**Synaptotagmin-6 (SYT6), Homo sapiens**

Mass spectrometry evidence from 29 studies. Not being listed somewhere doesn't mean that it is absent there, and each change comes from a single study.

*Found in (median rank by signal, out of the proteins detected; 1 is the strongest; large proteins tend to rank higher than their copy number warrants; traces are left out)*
* embryonic stem cells  no. 2600 of 9000 (1 study)
* iPSC-derived dopaminergic neurons  no. 2700 of 8800 (1 study)
* olfactory bulb  no. 2200 of 3300 (1 study)
* 2-cell embryo  no. 3100 of 6100 (1 study)
* D283 Med cells  no. 4000 of 9600 (1 study)
* embryoid bodies  no. 4100 of 9500 (1 study)
* germinal vesicle oocytes  no. 3400 of 6000 (1 study)
* induced pluripotent stem cells  no. 3800 of 7500 (12 studies, middle half 3000 to 4200)
* iPS cells  no. 3900 of 7100 (2 studies, 2600 to 5200)
* A673 cells  no. 4000 of 6300 (1 study)
* stem cell-derived cerebral organoids  no. 3800 of 5600 (1 study)
* iPSC-derived neurons  no. 4500 of 7600 (2 studies, 3400 to 5600)
* iPSC-derived endothelial cells  no. 4300 of 6700 (1 study)
* induced neurons  no. 4900 of 8700 (2 studies, 4800 to 5000)
* foreskin fibroblasts  no. 5800 of 9000 (1 study)
* iPSC-derived cardiomyocytes  no. 6500 of 11000 (1 study)

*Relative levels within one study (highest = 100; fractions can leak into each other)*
* embryonic stem cells 100, embryoid bodies 41, foreskin fibroblasts 24

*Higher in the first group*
* iPSC 201B7 vs parental dermal fibroblasts — human induced pluripotent stem cells 201B7 vs human dermal fibroblasts HDF1388 in culture — quantified only in iPSC (n=3)
* day 15 of differentiation vs day 0, wild type — human LUHMES cells differentiated towards neurons in culture — quantified only in WT day 15 (n=3)

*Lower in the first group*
* doxycycline-induced EWSR1-FLI1 knockdown vs untreated — human A673 Ewing sarcoma cells with doxycycline-inducible EWSR1-FLI1 shRNA — 1.6-fold (n=3)
* doxycycline-induced EWSR1-FLI1 knockdown vs untreated — human CHLA-10 Ewing sarcoma cells with doxycycline-inducible EWSR1-FLI1 shRNA — 3.1-fold (n=3)
* embryoid bodies vs iPSCs — embryoid bodies differentiated from human hi12 iPSCs vs human hi12 induced pluripotent stem cells — 2.1-fold (n=3)
* embryoid body differentiation vs undifferentiated stem cells — embryoid bodies differentiated from human H9 embryonic stem cells vs human H9 embryonic stem cells — 2.4-fold (n=3)
* embryoid body differentiation vs undifferentiated stem cells — embryoid bodies differentiated from human HS980 embryonic stem cells vs human HS980 embryonic stem cells — 2.4-fold (n=3)
* induced hepatocytes vs iPSCs, both control — induced hepatocytes differentiated from human iPSCs in culture vs human induced pluripotent stem cells — quantified only in iPSC control (n=5)
* day 1 vs day 0 of neuronal differentiation — H9 human embryonic stem cells differentiating into induced neurons by NGN2 induction — 2.5-fold (n=2)
* day 2 vs day 0 of neuronal differentiation — H9 human embryonic stem cells differentiating into induced neurons by NGN2 induction — 8.4-fold (n=2)
* day 4 vs day 0 of neuronal differentiation — H9 human embryonic stem cells differentiating into induced neurons by NGN2 induction — 24-fold (n=2)
* day 6 vs day 0 of neuronal differentiation — H9 human embryonic stem cells differentiating into induced neurons by NGN2 induction — 30-fold (n=2)
* day 12 vs day 0 of neuronal differentiation — H9 human embryonic stem cells differentiating into induced neurons by NGN2 induction — 18-fold (n=2)
* day 7 of neuronal induction vs undifferentiated iPSCs — human iPSC-derived cells carrying doxycycline-inducible NGN2, cultured feeder-free — 1.7-fold (n=3)
* day 17 of differentiation vs day 0 — human induced pluripotent stem cells differentiated into keratinocytes in culture — quantified only in Day 0 (n=5)
* day 10 of neuronal differentiation vs undifferentiated iPSCs — human KOLF2.1J iPSCs differentiated into neurons in culture — 2.3-fold (n=5)
* day 14 of neuronal differentiation vs undifferentiated iPSCs — human KOLF2.1J iPSCs differentiated into neurons in culture — 2.1-fold (n=5)
* day 21 of neuronal differentiation vs undifferentiated iPSCs — human KOLF2.1J iPSCs differentiated into neurons in culture — 2.4-fold (n=5)
* day 3 vs day 0 of doxycycline-induced NGN3 differentiation — human NGN3-inducible iPSC-derived neurons (NGN3m line) differentiated in culture — quantified only in Day 0 (n=3)
* day 5 vs day 0 of doxycycline-induced NGN3 differentiation — human NGN3-inducible iPSC-derived neurons (NGN3m line) differentiated in culture — quantified only in Day 0 (n=3)
* 4 days vs 0 min of differentiation — human pluripotent stem cells differentiating into cerebral organoids — 2.8-fold (n=4)
* 8 days vs 0 min of differentiation — human pluripotent stem cells differentiating into cerebral organoids — 3.4-fold (n=4)

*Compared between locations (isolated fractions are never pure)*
* fibroblasts vs iPSCs — Homo sapiens — 7.7-fold lower (n=3)
* foreskin fibroblasts vs H9 embryonic stem cells — Homo sapiens — 4.1-fold lower (n=3)
* foreskin fibroblasts vs HS980 embryonic stem cells — Homo sapiens — 2.7-fold lower (n=3)
* hiPS cells vs HEK293 cells, both carrying inducible KRAB-dCas9 — Homo sapiens — 12-fold higher (n=3)

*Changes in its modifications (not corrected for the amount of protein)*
* S216 phosphorylation (Q5T7P8): 4 days vs 0 min of differentiation — human pluripotent stem cells differentiating into cerebral organoids — 4.1-fold lower (n=4)
* S216 phosphorylation (Q5T7P8): 8 days vs 0 min of differentiation — human pluripotent stem cells differentiating into cerebral organoids — 8.7-fold lower (n=4)
* T164 phosphorylation (Q5T7P8): 4 days vs 0 min of differentiation — human pluripotent stem cells differentiating into cerebral organoids — 2.9-fold lower (n=4)
* T164 phosphorylation (Q5T7P8): 8 days vs 0 min of differentiation — human pluripotent stem cells differentiating into cerebral organoids — 2.9-fold lower (n=4)